Mus musculus Prkci (Protein kinase C iota type)

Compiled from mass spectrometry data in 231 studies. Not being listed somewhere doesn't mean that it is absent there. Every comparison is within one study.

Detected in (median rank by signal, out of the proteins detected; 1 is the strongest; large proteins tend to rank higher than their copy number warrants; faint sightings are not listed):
cardiac outflow tract [no. 850 of 6200 (1 study)]
mIMCD-3 cells [no. 960 of 5100 (2 studies, 820 to 1100)]
small cell lung cancer cells [no. 1100 of 5700 (1 study)]
kidney medullary cells [no. 1100 of 4200 (1 study)]
iKras PDAC cells [no. 1300 of 5100 (1 study)]
podocytes [no. 1300 of 5500 (2 studies, 760 to 1900)]
glomeruli [no. 1900 of 9700 (1 study)]
retinal progenitor cells [no. 1400 of 4700 (1 study)]
immortalized macrophages [no. 1500 of 4900 (1 study)]
cortical thymic epithelial cells [no. 1200 of 2900 (1 study)]
pancreatic cancer cells [no. 1900 of 7100 (1 study)]
glomerulus [no. 1800 of 6100 (3 studies, 1500 to 3500)]
CLU177 cells [no. 1600 of 4100 (1 study)]
somites [no. 2300 of 7500 (1 study)]
anterior presomitic mesoderm [no. 2300 of 7500 (1 study)]
mammary tumor cells [no. 1400 of 2700 (1 study)]
posterior presomitic mesoderm [no. 2400 of 7400 (1 study)]
CGR8 cells [no. 2200 of 6000 (1 study)]
lung [no. 2200 of 6300 (15 studies, middle half 2100 to 3000)]
embryonic fibroblasts [no. 2300 of 6400 (19 studies, middle half 1900 to 2700)]
gastruloids [no. 2100 of 5000 (1 study)]
lung adenocarcinoma cells [no. 2200 of 5500 (1 study)]
GT1-7 cells [no. 1800 of 3700 (1 study)]
cerebellum [no. 2400 of 6000 (5 studies, 550 to 3700)]
embryonic stem cells [no. 2200 of 5000 (24 studies, middle half 1900 to 2600)]
pancreatic epithelial cells [no. 2300 of 5400 (1 study)]
cortical neurons (Mus musculus with West Nile virus) [no. 2200 of 4800 (1 study)]
MPC3 cells [no. 1600 of 2500 (1 study)]
KP-1 cells [no. 1900 of 3600 (1 study)]
immortalized bone marrow-derived macrophages [no. 2300 of 5100 (1 study)]
embryo [no. 2500 of 5700 (1 study)]
neocortex [no. 2400 of 5100 (1 study)]
embryo head [no. 3000 of 7400 (1 study)]
nucleus pulposus [no. 2300 of 4300 (1 study)]
stomach [no. 3200 of 8000 (2 studies, 2300 to 4000)]
cortical astrocytes [no. 2900 of 6500 (1 study)]
embryonic cerebral cortex [no. 2800 of 6200 (2 studies, 2000 to 3700)]
KPK cells [no. 2200 of 3700 (1 study)]
mesangial cells [no. 2200 of 3500 (1 study)]
head [no. 2800 of 5800 (1 study)]
tenocytes [no. 2900 of 6200 (1 study)]
pericytes [no. 2600 of 5000 (1 study)]
B16-F10 cells [no. 3200 of 7400 (1 study)]
alveolar type 2 cells [no. 2300 of 3700 (1 study)]
MH22a cells [no. 3000 of 6300 (1 study)]
kidney glomerulus [no. 3600 of 8800 (1 study)]
AML12 cells [no. 2500 of 4100 (3 studies, 2100 to 2800)]
paw skin [no. 3200 of 6900 (2 studies, 3000 to 3500)]
testis [no. 3700 of 8900 (2 studies, 3100 to 4200)]
pancreatic cancer organoids [no. 2800 of 5100 (1 study)]
Hepa 1-6 cells [no. 3100 of 6100 (2 studies, 2900 to 3400)]
NSC-34 cells [no. 3200 of 6300 (1 study)]
NIH-3T3 cells [no. 3100 of 5800 (4 studies, 2600 to 4200)]
astrocytes [no. 3400 of 6800 (2 studies, 2900 to 3900)]
intestinal organoids [no. 3000 of 5300 (2 studies, 2600 to 3500)]
hippocampal neurons [no. 3600 of 7300 (2 studies, 3500 to 3600)]
brain [no. 3500 of 6900 (13 studies, middle half 2900 to 4300)]
calvarial osteoblasts [no. 2900 of 4800 (1 study)]
E0771 cells [no. 3300 of 6000 (1 study)]
dentate gyrus [no. 2900 of 4700 (1 study)]
muscle stem cells [no. 3500 of 6900 (1 study)]
liver [no. 3600 of 7000 (13 studies, middle half 3300 to 5100)]
colon [no. 4200 of 9400 (2 studies, 2300 to 6100)]
ML-1 cells [no. 3600 of 7000 (1 study)]
neuroblastoma tumor [no. 4000 of 8200 (2 studies, 2800 to 5100)]
cancer-associated fibroblasts [no. 3300 of 5500 (1 study)]
naive CD4+ T cells [no. 3000 of 4500 (1 study)]
colon epithelial cells [no. 3700 of 6800 (3 studies, 1200 to 4200)]
hippocampus [no. 3700 of 6600 (9 studies, middle half 2400 to 4200)]
lung tumor [no. 3400 of 5500 (1 study)]
MutuDC cells [no. 3700 of 6400 (1 study)]
sciatic nerve [no. 3300 of 5200 (2 studies, 2300 to 4400)]
hypothalamus [no. 3800 of 6700 (4 studies, 2500 to 4600)]
cerebral cortex [no. 3900 of 7100 (4 studies, 1300 to 4900)]
cortical neurons [no. 3500 of 5500 (4 studies, 1800 to 4400)]
kidney [no. 3800 of 6700 (8 studies, middle half 3500 to 4500)]
dorsal root ganglion [no. 4400 of 8800 (2 studies, 4300 to 4600)]
striatum [no. 4200 of 7800 (3 studies, 2500 to 4600)]
spermatocytes [no. 4000 of 7000 (1 study)]
spermatogonia [no. 4100 of 7300 (1 study)]
spinal cord stem cell cultures [no. 3400 of 4900 (1 study)]
B cells [no. 4200 of 7500 (1 study)]
small intestine [no. 4000 of 6900 (1 study)]
C2C12 cells [no. 3800 of 6100 (2 studies, 3200 to 4400)]
blood progenitor cells [no. 4400 of 8300 (1 study)]
jejunum [no. 4300 of 7600 (2 studies, 3800 to 4800)]
fibroblasts [no. 3900 of 6400 (2 studies, 2900 to 4900)]
CD8+ T cells [no. 4300 of 7700 (3 studies, 3800 to 5100)]
LM3 cells [no. 3700 of 5800 (1 study)]
Th2 cells [no. 4200 of 7200 (1 study)]
primary myoblasts [no. 3800 of 6000 (1 study)]
distal colon [no. 3900 of 6000 (1 study)]
thymus [no. 4500 of 7900 (2 studies, 4200 to 4800)]
retina [no. 4000 of 6100 (5 studies, 2700 to 4900)]
visceral adipose tissue [no. 4800 of 8700 (1 study)]
hepatoma cells [no. 4800 of 8600 (1 study)]
N9 microglia [no. 4200 of 6300 (1 study)]
primary neurons [no. 5000 of 9200 (1 study)]
pluripotent stem cells [no. 4400 of 7000 (1 study)]
proximal colon [no. 4000 of 5900 (1 study)]
bone marrow-derived macrophages [no. 4500 of 7200 (2 studies, 3900 to 5100)]
large intestine [no. 4600 of 7300 (1 study)]
subcutaneous adipose tissue [no. 5000 of 8700 (1 study)]
pancreas [no. 4700 of 7400 (2 studies, 4600 to 4800)]
BV-2 cells [no. 4600 of 7100 (2 studies, 4200 to 5100)]
lung fibroblasts [no. 4700 of 7100 (1 study)]
brain endothelial cells [no. 4700 of 7200 (1 study)]
intestine [no. 5100 of 8000 (1 study)]
brown adipose tissue [no. 5200 of 7900 (1 study)]
thoracic aorta [no. 5300 of 7900 (1 study)]
thalamus [no. 5700 of 8800 (1 study)]
ovary [no. 5400 of 7900 (1 study)]

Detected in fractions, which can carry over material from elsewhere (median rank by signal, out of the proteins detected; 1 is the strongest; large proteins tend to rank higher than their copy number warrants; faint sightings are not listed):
lung, nuclear extract [no. 2100 of 7400 (1 study)]

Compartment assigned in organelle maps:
plasma membrane (UniProt gives cytoplasm and membrane) [E14TG2a cells]
cytoplasm [liver]

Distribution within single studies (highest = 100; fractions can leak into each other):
podocytes 100, mesangial cells 11
paw skin 100, dorsal root ganglion 59, dorsal spinal cord 42, sciatic nerve 42
fractions of 4T1 cells: blebbisomes 100, large extracellular vesicles 91, small extracellular vesicles 56, motile vesicles 50, down to 2800 g pellet 25

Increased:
activated vs naive, in primary B cells from mouse lymph nodes: 5.2-fold (n=3)
LPS and IL-4 (24 h) vs naive, in CD19+ B cells sorted from lymph nodes of adult C57BL/6 mice: 2.8-fold (n=3)
anti-CD40 (40 h) vs naive, in B cells purified from lymph nodes of adult C57BL/6 mice: 2.2-fold (n=3)
anti-CD40 + IL-4 (40 h) vs naive, in B cells purified from lymph nodes of adult C57BL/6 mice: 5-fold (n=3)
anti-IgM (40 h) vs naive, in B cells purified from lymph nodes of adult C57BL/6 mice: 4.2-fold (n=3)
anti-IgM + anti-CD40 (40 h) vs naive, in B cells purified from lymph nodes of adult C57BL/6 mice: 4.5-fold (n=3); this study has 2 more such comparisons
CD3/CD28 activation for 48 h vs non-stimulated, empty vector, in primary CD4+ T cells from mice transduced with an empty vector: 1.7-fold (n=4)
CD3/CD28 stimulation for 48 h vs not stimulated, Foxk1 knockout, in CD8+ T cells from wild-type mice: 3.3-fold (n=4)
hepatocyte-specific Atg7 knockout vs control, in cytoplasmic fraction of livers from 3-month-old C57BL/6 mice: 3.5-fold
hepatocyte Atg7 knockout with p62 S351A vs control, in cytoplasmic fraction of livers from 3-month-old C57BL/6 mice: 3-fold
IgE and IL-4 vs untreated, in cultured primary mouse mast cells: 1.6-fold (n=4)
IgE, IL-4 and IL-33 vs untreated, in cultured primary mouse mast cells: 1.7-fold (n=4)
RNF185 shRNA knockdown vs empty pLKO vector control, in mouse prostate cancer MPC3 cells: 1.5-fold (n=3)
valinomycin vs vehicle, in mouse NIH-3T3 fibroblasts: quantified only in Valinomycin (n=3)

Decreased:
FOXO inhibitor vs none, both with L-carnitine under mTOR inhibitor for 5 days, in single pre-implantation mouse embryos: quantified only in 5 d mTORi + carnitine (n=5)
Zbed6 knockout vs wild type, in C2C12 mouse myoblast cells: 1.9-fold
wild-type C. rodentium-attached cells (6 dpi) vs uninfected, in EpCAM+ colonic epithelial cells sorted from distal colon of C57BL/6 mice: 1.5-fold (n=3)
CRM12 C. rodentium-attached cells (6 dpi) vs uninfected, in EpCAM+ colonic epithelial cells sorted from distal colon of C57BL/6 mice: 1.3-fold (n=3)
96 h vs 0 h, in mouse embryonic stem cell-derived gastruloids: 2-fold (n=3)
120 h vs 0 h, in mouse embryonic stem cell-derived gastruloids: 1.8-fold (n=3)
72 h vs 0 h, in mouse embryonic stem cell-derived gastruloids: 1.7-fold (n=3)
LPS (6 h) vs untreated, in immortalized mouse macrophages (wild type): 2.7-fold (n=3)
LPS (24 h) vs untreated, in immortalized mouse macrophages (wild type): 1.8-fold (n=3)
LPS (6 h) vs untreated, in MARCKS knockout cells, in immortalized mouse macrophages with CRISPR MARCKS knockout: 2.4-fold (n=3)
LPS (24 h) vs untreated, in MARCKS knockout cells, in immortalized mouse macrophages with CRISPR MARCKS knockout: 2.8-fold (n=3)
4 weeks vs 1 week of age, in kidney of C57BL/6J mice: 1.6-fold (n=10)
anti-THSD7A IgG vs control IgG, in wild-type mice, in isolated glomeruli of mice: 1.7-fold (n=7)
p62 T352A knock-in vs p62 wild type, both with hepatocyte Atg7 knockout, in cytoplasmic fraction of livers from 3-month-old C57BL/6 mice: 2.5-fold
bleomycin vs saline, in Vcan heterozygous mice, in lung tissue of mice: 1.6-fold (n=3)
bleomycin (21 days) vs PBS, in wild type, in lung of adult C57BL/6J mice: 1.4-fold (n=3)
Erk1 R84H vs wild-type Erk1, day 3, in NIH3T3 mouse fibroblast stable clones expressing human Erk1: 1.7-fold (n=3)
zygotene vs leptotene spermatocytes, in sorted male germ cells from mouse testis: 6.6-fold (n=3)

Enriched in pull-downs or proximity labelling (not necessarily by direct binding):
FLAG-Par3A pull-down vs FLAG alone, in anti-FLAG pull-downs from mouse IMCD cells transfected with FLAG-tagged constructs: quantified only in Par3A bait (n=4)

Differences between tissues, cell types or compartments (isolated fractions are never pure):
kidney vs liver, ZT10, in Mus musculus nuclear extract: 2.1-fold higher (n=3)
lung vs liver, ZT7, in Mus musculus nuclear extract: 4.6-fold higher (n=3)
lung vs liver, ZT10, in Mus musculus nuclear extract: 3.5-fold higher (n=3)
mesangial cells vs endothelial cells, in Mus musculus: 4-fold higher (n=5)
nucleus vs cytosol, in mouse neural stem cells: 1.8-fold lower (n=4)
podocytes vs endothelial cells, in Mus musculus: 30-fold higher (n=5)

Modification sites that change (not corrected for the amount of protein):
T411 phosphorylation (Q62074): day 3 vs day 1 after plating, Erk1 R84S, in mouse NIH3T3 cell clones stably expressing human Erk1: 5.6-fold higher (n=3)
Y136 phosphotyrosine (Q62074): Fgfr2 lacking exon 18 vs full-length Fgfr2, in mouse NMuMG mammary epithelial cells stably expressing the indicated construct: 4.4-fold lower (n=3)